Lipids in calcific versus mildly diseased regions of bicuspid aortic valves from men with fibro-calcific aortic valve disease

Bicuspid aortic valves, which have two leaflets instead of three, were removed from male patients undergoing replacement for severe aortic stenosis. They were dissected into mildly diseased and calcific pieces. Lipids were quantified per milligram of wet tissue by reversed-phase LC-MS in positive ion mode using class-matched internal standards. In this disease, lipoproteins from blood accumulate in the leaflets and are processed by tissue enzymes such as phospholipases and sphingomyelinases.

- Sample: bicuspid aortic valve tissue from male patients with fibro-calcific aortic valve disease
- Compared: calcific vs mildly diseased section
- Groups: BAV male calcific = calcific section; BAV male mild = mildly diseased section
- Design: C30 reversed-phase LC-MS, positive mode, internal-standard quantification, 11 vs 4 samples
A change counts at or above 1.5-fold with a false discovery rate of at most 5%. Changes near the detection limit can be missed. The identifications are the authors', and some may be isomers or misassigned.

Of 475 compounds compared, 157 were higher and 8 lower in “BAV male calcific” than in “BAV male mild”.

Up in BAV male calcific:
- Cer 20:0;O/22:0 — 31×
- LPC O-20:0 — 12×
- Cer 18:0;O/23:0 — 11×
- Hex1Cer 33:1;O2 — 11×
- Cer 17:0;O/24:0 — 11×
- LPC O-18:0 — 10×
- SM 28:1;O2 — 9.8×
- CE 17:1 — 9.7×
- LPC 22:6 — 9.7×
- Cer 18:0;O/20:0 — 8.8×
- LPC O-16:0 — 8.3×
- LPC 22:5 — 7.8×
- Hex1Cer 32:1;O2 — 7.4×
- Cer 33:1;O2 — 7.4×
- DG 36:5 — 7.4×
- LPC 20:3 — 6.8×
- CE 18:0 — 6.8×
- LPC 20:2 — 6.6×
- Cer 19:0;O/24:0 — 6.5×
- LPC P-18:0 — 6.4×
- LPC 17:1 — 6×
- TG 45:2 — 5.9×
- Cer 18:1;O/23:0 — 5.8×
- LPC 18:2 — 5.7×
- Hex1Cer 18:1;O2/25:0 — 5.3×
- CE 20:5 — 5×
- TG 40:1 — 5×
- Cer 18:0;O/16:0 — 5×
- Cer 18:0;O/24:0 — 5×
- Cer 18:2;O2/14:0 — 4.9×
- CE 16:1 — 4.9×
- CE 20:3 — 4.9×
- CE 22:4 — 4.8×
- TG 55:7 — 4.7×
- TG 42:2 — 4.7×
- DG 32:1 — 4.7×
- Hex1Cer 19:1;O2/24:0 — 4.6×
- LPC P-16:0 — 4.5×
- DG 33:1 — 4.5×
- Cer 18:0;O/22:0 — 4.5×
- Cer 18:0;O/24:1 — 4.4×
- CE 22:6 — 4.4×
- LPC 18:0 — 4.3×
- DG 34:3 — 4.3×
- DG 18:1_20:1 — 4.3×
- LPC 22:4 — 4.1×
- Hex2Cer 18:2;O2/22:0 — 4.1×
- LPC 16:1 — 4×
- LPC 17:0 — 4×
- Hex2Cer 18:2;O2/16:0 — 4×
- LPC 20:4 — 3.9×
- Cer 18:1;O/24:0 — 3.9×
- TG 52:7 — 3.9×
- Cer 19:1;O2/22:0 — 3.9×
- Cer 18:0;O2/23:0 — 3.8×
- TG 45:1 — 3.7×
- Cer 19:1;O2/24:0 — 3.6×
- LPC 14:0 — 3.6×
- CE 16:0 — 3.6×
- Cer 18:0;O4/24:0 — 3.6×
- Cer 39:1;O2 — 3.6×
- SM 34:3;O2 — 3.5×
- Cer 16:1;O2/24:2 — 3.5×
- TG 57:7 — 3.5×
- Cer 18:2;O2/23:0 — 3.5×
- TG 49:1 — 3.4×
- LPC 20:1 — 3.4×
- LPC 20:0 — 3.4×
- TG 46:0 — 3.4×
- DG 36:3 — 3.4×
- Cer 18:2;O2/16:0 — 3.4×
- TG 48:0 — 3.3×
- TG 47:1 — 3.3×
- DG 38:6 — 3.3×
- CE 22:5 — 3.3×
- Hex3Cer 32:1;O2 — 3.3×
- TG 60:9 — 3.3×
- DG 36:2 — 3.2×
- Hex1Cer 41:1;O2 — 3.2×
- TG 46:1 — 3.2×
- CE 18:3 — 3.2×
- LPC 24:1 — 3.2×
- TG 51:5 — 3.2×
- LPC 18:1 — 3.1×
- Cer 18:1;O/26:1 — 3.1×
- SM 39:2;O2 — 3.1×
- LPC 16:0 — 3.1×
- SM 39:1;O2 — 3×
- TG 48:1 — 3×
- Cer 18:1;O/24:1 — 3×
- Cer 18:1;O/22:0 — 3×
- SM 30:0;O2 — 3×
- TG 44:0 — 3×
- SM 32:0;O3 — 3×
- CE 18:1 — 2.9×
- TG 41:0 — 2.9×
- Cer 16:1;O2/24:0 — 2.8×
- CE 20:4 — 2.8×
- TG 42:0 — 2.8×
- DG 40:6 — 2.8×
- SM 42:3;O3 — 2.8×
- TG 56:9 — 2.8×
- SM 34:2;O2 — 2.8×
- SM 41:2;O2 — 2.8×
- TG 54:8 — 2.7×
- SM 32:1;O3 — 2.7×
- DG 34:2 — 2.7×
- TG 57:6 — 2.6×
- PC 16:0_20:5 — 2.6×
- Cer 16:1;O2/22:0 — 2.6×
- TG 51:2 — 2.6×
- DG 34:1 — 2.6×
- SM 33:2;O2 — 2.6×
- SM 41:1;O2 — 2.5×
- CE 18:2 — 2.5×
- SM 32:1;O2 — 2.5×
- TG 41:1 — 2.5×
- SM 33:1;O2 — 2.5×
- LPE P-18:0 — 2.5×
- SM 31:1;O2 — 2.4×
- SM 34:2;O3 — 2.4×
- SM 34:1;O4 — 2.4×
- Cer 17:1;O2/24:1 — 2.4×
- TG 50:1 — 2.4×
- SM 33:1;O3 — 2.4×
- SM 36:3;O2 — 2.3×
- TG 47:0 — 2.3×
- SM 43:2;O2 — 2.3×
- Cer 18:2;O2/20:0 — 2.3×
- Cer 18:1;O2/23:0 — 2.3×
- SM 43:3;O2 — 2.3×
- Cer 34:1;O2 — 2.2×
- GM3 36:2;O2 — 2.2×
- PC O-16:0_18:2 — 2.2×
- DG 36:1 — 2.2×
- SM 32:2;O2 — 2.2×
- TG 62:9 — 2.2×
- SM 40:2;O2 — 2.2×
- Cer 16:1;O2/24:1 — 2.2×
- SM 35:2;O2 — 2.2×
- LPE 18:2 — 2.2×
- TG 60:8 — 2.1×
- Cer 19:1;O2/24:1 — 2.1×
- SM 38:2;O2 — 2.1×
- Cer 18:1;O2/22:2 — 2×
- PC 18:0_20:2 — 2×
- Hex1Cer 38:1;O2 — 2×
- Cer 18:1;O2/25:1 — 2×
- Hex1Cer 42:1;O2 — 2×
- Hex1Cer 18:1;O2/22:0 — 2×
- Cer 18:0;O2/24:0 — 2×
- Cer 18:2;O2/22:0 — 2×
- Hex2Cer 18:1;O2/16:0 — 1.9×
- GM3 34:2;O2 — 1.9×
- Cer 18:2;O2/24:0 — 1.8×
- Cer 18:1;O/20:0 — 1.8×
- SM 37:2;O2 — 1.7×

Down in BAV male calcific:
- PS 18:1_20:1 — 3.6×
- PS 18:0_18:1 — 2.8×
- PS 18:1_22:1 — 2.6×
- LPS 18:1 — 2.5×
- PE P-16:0_22:5 — 1.9×
- PE P-18:0_18:1 — 1.8×
- PS 18:0_22:5 — 1.8×
- PE P-16:0_20:4 — 1.7×

Many lysophosphatidylcholines rise in calcific tissue, including ether forms such as LPC O-20:0 and LPC O-18:0 and polyunsaturated ones such as LPC 22:6. Ceramides and cholesteryl esters also increase. On the lower side are several phosphatidylserines, LPS 18:1 and plasmalogen phosphatidylethanolamines such as PE P-16:0_22:5.